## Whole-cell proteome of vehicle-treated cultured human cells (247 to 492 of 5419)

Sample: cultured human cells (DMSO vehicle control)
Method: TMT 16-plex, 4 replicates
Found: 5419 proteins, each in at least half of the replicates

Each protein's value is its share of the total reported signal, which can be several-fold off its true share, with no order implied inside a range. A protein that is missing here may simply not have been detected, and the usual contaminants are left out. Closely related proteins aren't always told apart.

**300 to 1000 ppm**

| symbol | description |
| --- | --- |
| ACAA2 | 3-ketoacyl-CoA thiolase, mitochondrial |
| ACADM | Medium-chain specific acyl-CoA dehydrogenase, mitochondrial |
| ACADVL | Very long-chain specific acyl-CoA dehydrogenase, mitochondrial |
| ACAT1 | Acetyl-CoA acetyltransferase, mitochondrial |
| ACLY | ATP-citrate synthase |
| ACSL3 | Fatty acid CoA ligase Acsl3 |
| ACTR2 | Actin-related protein 2 |
| ACTR3 | Actin-related protein 3 |
| AGPS | Alkyldihydroxyacetonephosphate synthase, peroxisomal |
| AHCY | Adenosylhomocysteinase |
| AK2 | Adenylate kinase 2, mitochondrial |
| ALCAM | CD166 antigen |
| ALDH2 | Aldehyde dehydrogenase, mitochondrial |
| ANP32B | Acidic leucine-rich nuclear phosphoprotein 32 family member B |
| ANXA3 | Annexin A3 |
| AP2A1 | AP-2 complex subunit alpha-1 |
| AP2B1 | AP-2 complex subunit beta |
| APMAP | Adipocyte plasma membrane-associated protein |
| ARCN1 | Coatomer subunit delta |
| ARF3 | ADP-ribosylation factor 3 |
| ARF4 | ADP-ribosylation factor 4 |
| ARF5 | ADP-ribosylation factor 5 |
| ARHGDIA | Rho GDP-dissociation inhibitor 1 |
| ATAD3A | ATPase family AAA domain-containing protein 3A |
| ATAD3B | ATPase family AAA domain-containing protein 3B |
| ATL3 | Atlastin-3 |
| ATP12A | Potassium-transporting ATPase alpha chain 2 |
| ATP1A2 | Sodium/potassium-transporting ATPase subunit alpha-2 |
| ATP1A3 | Sodium/potassium-transporting ATPase subunit alpha-3 |
| ATP2B1 | Plasma membrane calcium-transporting ATPase 1 |
| BSG | Basigin |
| C3 | Complement C3 |
| CAP1 | Adenylyl cyclase-associated protein 1 |
| CAPN2 | Calpain-2 catalytic subunit |
| CAPZB | F-actin-capping protein subunit beta |
| CAVIN1 | Caveolae-associated protein 1 |
| CCN2 | CCN family member 2 |
| CCT2 | T-complex protein 1 subunit beta |
| CCT5 | T-complex protein 1 subunit epsilon |
| CCT6A | T-complex protein 1 subunit zeta |
| CD55 | Complement decay-accelerating factor |
| CFL2 | Cofilin-2 |
| CHCHD3 | MICOS complex subunit MIC19 |
| CLTCL1 | Clathrin heavy chain 2 |
| CNP | 2',3'-cyclic-nucleotide 3'-phosphodiesterase |
| CORO1C | Coronin-1C |
| CPOX | Oxygen-dependent coproporphyrinogen-III oxidase, mitochondrial |
| CTTN | Src substrate cortactin |
| CYB5R3 | NADH-cytochrome b5 reductase 3 |
| DARS1 | Aspartate--tRNA ligase, cytoplasmic |
| DDB1 | DNA damage-binding protein 1 |
| DDX17 | Probable ATP-dependent RNA helicase DDX17 |
| DDX3X | ATP-dependent RNA helicase DDX3X |
| DDX46 | Probable ATP-dependent RNA helicase DDX46 |
| DEK | Protein DEK |
| DHX15 | ATP-dependent RNA helicase DHX15 |
| DHX9 | ATP-dependent RNA helicase A |
| DLST | Dihydrolipoyllysine-residue succinyltransferase component of 2-oxoglutarate dehydrogenase complex, mitochondrial |
| DNAJC3 | DnaJ homolog subfamily C member 3 |
| DPYSL2 | Dihydropyrimidinase-related protein 2 |
| EEA1 | Early endosome antigen 1 |
| EEF1D | Elongation factor 1-delta |
| EGFR | Epidermal growth factor receptor |
| EHD1 | EH domain-containing protein 1 |
| EIF2S1 | Eukaryotic translation initiation factor 2 subunit 1 |
| EIF3CL | Eukaryotic translation initiation factor 3 subunit C-like protein |
| EIF3L | Eukaryotic translation initiation factor 3 subunit L |
| EIF4G1 | Eukaryotic translation initiation factor 4 gamma 1 |
| EIF5A2 | Eukaryotic translation initiation factor 5A-2 |
| EPRS1 | Bifunctional glutamate/proline--tRNA ligase |
| ERLIN1 | Erlin-1 |
| ERLIN2 | Erlin-2 |
| ERO1A | ERO1-like protein alpha |
| ERP29 | Endoplasmic reticulum resident protein 29 |
| ERP44 | Endoplasmic reticulum resident protein 44 |
| ETFA | Electron transfer flavoprotein subunit alpha, mitochondrial |
| FN1 | Fibronectin |
| FSCN1 | Fascin |
| FUBP1 | Far upstream element-binding protein 1 |
| FUS | RNA-binding protein FUS |
| GCN1 | Stalled ribosome sensor GCN1 |
| GLUD1 | Glutamate dehydrogenase 1, mitochondrial |
| GNAI2 | Guanine nucleotide-binding protein G(i) subunit alpha-2 |
| GPD2 | Glycerol-3-phosphate dehydrogenase, mitochondrial |
| GPI | Glucose-6-phosphate isomerase |
| GRPEL1 | GrpE protein homolog 1, mitochondrial |
| GSS | Glutathione synthetase |
| GSTO1 | Glutathione S-transferase omega-1 |
| H2AX | Histone H2AX |
| H2AZ1 | Histone H2A.Z |
| H3-7 | Histone H3-7 |
| HADH | Hydroxyacyl-coenzyme A dehydrogenase, mitochondrial |
| HADHB | Trifunctional enzyme subunit beta, mitochondrial |
| HLA-A | HLA class I histocompatibility antigen, A alpha chain |
| HM13 | Signal peptide peptidase |
| HMGA1 | High mobility group protein HMG-I/HMG-Y |
| HNRNPA0 | Heterogeneous nuclear ribonucleoprotein A0 |
| HNRNPAB | Heterogeneous nuclear ribonucleoprotein A/B |
| HNRNPCL3 | Heterogeneous nuclear ribonucleoprotein C-like 3 |
| HNRNPD | Heterogeneous nuclear ribonucleoprotein D0 |
| HNRNPH2 | Heterogeneous nuclear ribonucleoprotein H2 |
| HNRNPUL2 | Heterogeneous nuclear ribonucleoprotein U-like protein 2 |
| HSD17B4 | Peroxisomal multifunctional enzyme type 2 |
| HSP90AB4P | Putative heat shock protein HSP 90-beta 4 |
| HSPH1 | Heat shock protein 105 kDa |
| IARS1 | Isoleucine--tRNA ligase, cytoplasmic |
| ILF2 | Interleukin enhancer-binding factor 2 |
| IMPDH2 | Inosine-5'-monophosphate dehydrogenase 2 |
| IPO5 | Importin-5 |
| ITGA6 | Integrin alpha-6 |
| ITGB4 | Integrin beta-4 |
| ITPR3 | Inositol 1,4,5-trisphosphate-gated calcium channel ITPR3 |
| KIF5B | Kinesin-1 heavy chain |
| KPNB1 | Importin subunit beta-1 |
| LAMP1 | Lysosome-associated membrane glycoprotein 1 |
| LAP3 | Cytosol aminopeptidase |
| LARS1 | Leucine--tRNA ligase, cytoplasmic |
| LASP1 | LIM and SH3 domain protein 1 |
| LETM1 | Mitochondrial proton/calcium exchanger protein |
| LGALS3BP | Galectin-3-binding protein |
| LIMA1 | LIM domain and actin-binding protein 1 |
| LMAN1 | Protein ERGIC-53 |
| LMAN2 | Vesicular integral-membrane protein VIP36 |
| LMO7 | LIM domain only protein 7 |
| MACF1 | Microtubule-actin cross-linking factor 1, isoforms 1/2/3/4/5 |
| MDH1 | Malate dehydrogenase, cytoplasmic |
| MLEC | Malectin |
| MMP1 | Interstitial collagenase |
| MYL12B | Myosin regulatory light chain 12B |
| MYL6 | Myosin light polypeptide 6 |
| MYO1C | Unconventional myosin-Ic |
| NARS1 | Asparagine--tRNA ligase, cytoplasmic |
| NCEH1 | Neutral cholesterol ester hydrolase 1 |
| NIBAN2 | Protein Niban 2 |
| NME2P1 | Putative nucleoside diphosphate kinase |
| NNT | NAD(P) transhydrogenase, mitochondrial |
| NSDHL | Sterol-4-alpha-carboxylate 3-dehydrogenase, decarboxylating |
| NT5E | 5'-nucleotidase |
| NUMA1 | Nuclear mitotic apparatus protein 1 |
| PA2G4 | Proliferation-associated protein 2G4 |
| PABPC4 | Polyadenylate-binding protein 4 |
| PCBP2 | Poly(rC)-binding protein 2 |
| PCNA | Proliferating cell nuclear antigen |
| PDCD6IP | Programmed cell death 6-interacting protein |
| PDHA1 | Pyruvate dehydrogenase E1 component subunit alpha, somatic form, mitochondrial |
| PDIA6 | Protein disulfide-isomerase A6 |
| PFKP | ATP-dependent 6-phosphofructokinase, platelet type |
| PGAM1 | Phosphoglycerate mutase 1 |
| PGM1 | Phosphoglucomutase-1 |
| PGRMC1 | Membrane-associated progesterone receptor component 1 |
| PLS3 | Plastin-3 |
| PNP | Purine nucleoside phosphorylase |
| PPP1CA | Serine/threonine-protein phosphatase PP1-alpha catalytic subunit |
| PPP1CB | Serine/threonine-protein phosphatase PP1-beta catalytic subunit |
| PPP1CC | Serine/threonine-protein phosphatase PP1-gamma catalytic subunit |
| PRDX6 | Peroxiredoxin-6 |
| PSMA5 | Proteasome subunit alpha type-5 |
| PSMA6 | Proteasome subunit alpha type-6 |
| PSMA7 | Proteasome subunit alpha type-7 |
| PSMC2 | 26S proteasome regulatory subunit 7 |
| PSMC3 | 26S proteasome regulatory subunit 6A |
| PSMD3 | 26S proteasome non-ATPase regulatory subunit 3 |
| PSPC1 | Paraspeckle component 1 |
| PTBP1 | Polypyrimidine tract-binding protein 1 |
| PTPN1 | Tyrosine-protein phosphatase non-receptor type 1 |
| PYGB | Glycogen phosphorylase, brain form |
| QSOX1 | Sulfhydryl oxidase 1 |
| RAB5A | Ras-related protein Rab-5A |
| RAB5C | Ras-related protein Rab-5C |
| RAB6A | Ras-related protein Rab-6A |
| RAB7A | Ras-related protein Rab-7a |
| RAC1 | Ras-related C3 botulinum toxin substrate 1 |
| RALY | RNA-binding protein Raly |
| RAP1A | Ras-related protein Rap-1A |
| RAP1B | Ras-related protein Rap-1b |
| RCN1 | Reticulocalbin-1 |
| RHOA | Transforming protein RhoA |
| RHOC | Rho-related GTP-binding protein RhoC |
| RHOG | Rho-related GTP-binding protein RhoG |
| RPL10A | Large ribosomal subunit protein uL1 |
| RPL13 | Large ribosomal subunit protein eL13 |
| RPL19 | Large ribosomal subunit protein eL19 |
| RPL26 | Large ribosomal subunit protein uL24 |
| RPL28 | Large ribosomal subunit protein eL28 |
| RPL3 | Large ribosomal subunit protein uL3 |
| RPL30 | Large ribosomal subunit protein eL30 |
| RPL31 | Large ribosomal subunit protein eL31 |
| RPL35A | Large ribosomal subunit protein eL33 |
| RPL37 | Large ribosomal subunit protein eL37 |
| RPL6 | Large ribosomal subunit protein eL6 |
| RPLP0 | Large ribosomal subunit protein uL10 |
| RPS10 | Small ribosomal subunit protein eS10 |
| RPS16 | Small ribosomal subunit protein uS9 |
| RPS18 | Small ribosomal subunit protein uS13 |
| RPS2 | Small ribosomal subunit protein uS5 |
| RPS25 | Small ribosomal subunit protein eS25 |
| RPS27 | Small ribosomal subunit protein eS27 |
| RPS27L | Ribosomal protein eS27-like |
| RPS5 | Small ribosomal subunit protein uS7 |
| RPS6 | Small ribosomal subunit protein eS6 |
| RPS8 | Small ribosomal subunit protein eS8 |
| S100A4 | Protein S100-A4 |
| SACM1L | Phosphatidylinositol-3-phosphatase SAC1 |
| SAP18 | Histone deacetylase complex subunit SAP18 |
| SDHA | Succinate dehydrogenase [ubiquinone] flavoprotein subunit, mitochondrial |
| SF3B1 | Splicing factor 3B subunit 1 |
| SF3B2 | Splicing factor 3B subunit 2 |
| SLC16A3 | Monocarboxylate transporter 4 |
| SLC1A5 | Neutral amino acid transporter B(0) |
| SLC25A24 | Mitochondrial adenyl nucleotide antiporter SLC25A24 |
| SLC3A2 | Amino acid transporter heavy chain SLC3A2 |
| SNRNP200 | U5 small nuclear ribonucleoprotein 200 kDa helicase |
| SNRNP70 | U1 small nuclear ribonucleoprotein 70 kDa |
| SOD2 | Superoxide dismutase [Mn], mitochondrial |
| SQOR | Sulfide:quinone oxidoreductase, mitochondrial |
| SRSF1 | Serine/arginine-rich splicing factor 1 |
| SRSF6 | Serine/arginine-rich splicing factor 6 |
| SSBP1 | Single-stranded DNA-binding protein, mitochondrial |
| SSR4 | Translocon-associated protein subunit delta |
| SSRP1 | FACT complex subunit SSRP1 |
| STMN1 | Stathmin |
| STT3A | Dolichyl-diphosphooligosaccharide--protein glycosyltransferase subunit STT3A |
| STT3B | Dolichyl-diphosphooligosaccharide--protein glycosyltransferase subunit STT3B |
| TALDO1 | Transaldolase |
| TGM2 | Protein-glutamine gamma-glutamyltransferase 2 |
| THRAP3 | Thyroid hormone receptor-associated protein 3 |
| TIMM44 | Mitochondrial import inner membrane translocase subunit TIM44 |
| TM9SF2 | Transmembrane 9 superfamily member 2 |
| TMED9 | Transmembrane emp24 domain-containing protein 9 |
| TMEM109 | Voltage-gated monoatomic cation channel TMEM109 |
| TMEM43 | Transmembrane protein 43 |
| TMPO | Lamina-associated polypeptide 2, isoform alpha |
| TMX1 | Thioredoxin-related transmembrane protein 1 |
| TOMM70 | Mitochondrial import receptor subunit TOM70 |
| TPM1 | Tropomyosin alpha-1 chain |
| TPR | Nucleoprotein TPR |
| TPT1 | Translationally-controlled tumor protein |
| TRIM28 | Transcription intermediary factor 1-beta |
| TUBAL3 | Tubulin alpha chain-like 3 |
| TXNDC5 | Thioredoxin domain-containing protein 5 |
| UBA1 | Ubiquitin-like modifier-activating enzyme 1 |
| UGGT1 | UDP-glucose:glycoprotein glucosyltransferase 1 |
| UQCRC1 | Cytochrome b-c1 complex subunit 1, mitochondrial |
| UQCRFS1 | Cytochrome b-c1 complex subunit Rieske, mitochondrial |
| VAPA | Vesicle-associated membrane protein-associated protein A |
| XRCC5 | X-ray repair cross-complementing protein 5 |